Potassium-transporting ATPase alpha chain 1 (ATP4A) in Homo sapiens

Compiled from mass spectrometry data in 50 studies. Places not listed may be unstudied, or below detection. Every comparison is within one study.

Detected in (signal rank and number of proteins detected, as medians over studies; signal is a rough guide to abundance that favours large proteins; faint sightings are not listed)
parietal cortex — no. 140 of 3700 (1 study)
temporal lobe — no. 180 of 3800 (1 study)
motor cortex — no. 210 of 3000 (1 study)
occipital cortex — no. 270 of 3800 (1 study)
temporal cortex — no. 380 of 4300 (1 study)
retina — no. 360 of 2100 (1 study)
esophagus — no. 580 of 4700 (2 studies, 110 to 1000)
substantia nigra — no. 660 of 5200 (1 study)
thyroid — no. 570 of 2200 (1 study)
adrenal gland — no. 740 of 3600 (1 study)
endometrium — no. 820 of 4000 (1 study)
frontal cortex — no. 960 of 3900 (2 studies, 200 to 1700)
ACH-3P cells — no. 800 of 2600 (1 study)
heart — no. 990 of 3200 (2 studies, 470 to 1500)
brain — no. 1200 of 4300 (2 studies, 170 to 2300)
BE(2)-C cells — no. 1700 of 7400 (1 study)
Caki-1 cells — no. 1000 of 2200 (1 study)
breast tumor — no. 1400 of 3800 (2 studies, 130 to 2600)
anus — no. 1100 of 2600 (1 study)
appendix — no. 1100 of 2000 (1 study)
pancreatic neuroendocrine neoplasm — no. 2100 of 7000 (1 study)
tonsil — no. 1900 of 5000 (1 study)
Burkitt lymphoma tumor — no. 1900 of 4900 (1 study)
medulla oblongata — no. 1600 of 2900 (1 study)
cortical plate — no. 1500 of 2600 (1 study)
medulloblastoma — no. 2700 of 7200 (1 study)
dentate gyrus — no. 2300 of 4900 (1 study)
hCMEC/D3 cells — no. 2000 of 3200 (1 study)
T-REx-293 cells — no. 3900 of 8900 (1 study)
EGI-1 cells — no. 3200 of 5800 (1 study)
HepG2 cells — no. 3200 of 5800 (3 studies, 2300 to 4400)
A673 cells — no. 3300 of 5900 (2 studies, 3000 to 3600)
choroid plexus organoids — no. 3600 of 6300 (1 study)
induced neurons — no. 4300 of 8700 (2 studies, 3200 to 5300)
melanoma — no. 3900 of 7400 (2 studies, 3500 to 4400)
brain organoids (Homo sapiens with Oropouche virus) — no. 3400 of 5200 (1 study)
HT-1080 cells — no. 4300 of 8200 (1 study)
cerebral organoids — no. 4000 of 6800 (2 studies, 3400 to 4600)
aortic smooth muscle cells — no. 3700 of 5300 (1 study)
astrocytes (Homo sapiens with Human immunodeficiency virus 1 with Severe acute respiratory syndrome coronavirus 2) — no. 3800 of 5600 (1 study)
SK-MEL-2 cells — no. 4400 of 6600 (1 study)
SUM159PT cells — no. 5000 of 7200 (1 study)

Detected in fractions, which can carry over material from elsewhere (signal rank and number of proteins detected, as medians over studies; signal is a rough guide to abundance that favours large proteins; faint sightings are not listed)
middle frontal gyrus, membranes — no. 53 of 1700 (1 study)
brain, extracellular vesicles — no. 110 of 2400 (2 studies, 85 to 130)
gastric mucus, mucus — no. 120 of 970 (1 study)
NCCIT cells, membranes — no. 310 of 3400 (1 study)
stomach, ultrafiltrate fraction (<10 kDa) — no. 120 of 410 (1 study)
stomach, ultrafiltrate below 10 kDa — no. 290 of 1700 (1 study)
Jurkat cells, extracellular vesicles — no. 420 of 1600 (1 study)
angular gyrus, sarkosyl-insoluble fraction — no. 1200 of 4000 (1 study)

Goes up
Ngn2-induced neurons (18 days) vs hiPSCs [human hiPSC-derived Ngn2-induced neurons vs human hiPSCs]: 54-fold (n=2)
day 7 of neuronal induction vs undifferentiated iPSCs [human iPSC-derived cells carrying doxycycline-inducible NGN2, cultured feeder-free]: quantified only in Day 7 neurons (n=3)
ATP6V1E1 knockdown vs non-targeting control [lysosomes isolated by Lyso-IP from human K562 CRISPRi cells (total lysosomal extract)]: 2.1-fold (n=3)

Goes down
severe calcific aortic stenosis vs non-stenotic controls [aortic valve tissue from human patients]: 1.8-fold (n=9)
CDS2 knockout vs control sgRNA [human K562 leukemia cells]: 2-fold (n=4)

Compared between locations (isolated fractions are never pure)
isolated cerebral vessels vs bulk cortical tissue [cortical brain tissue of healthy adult humans]: 3.8-fold lower (n=4)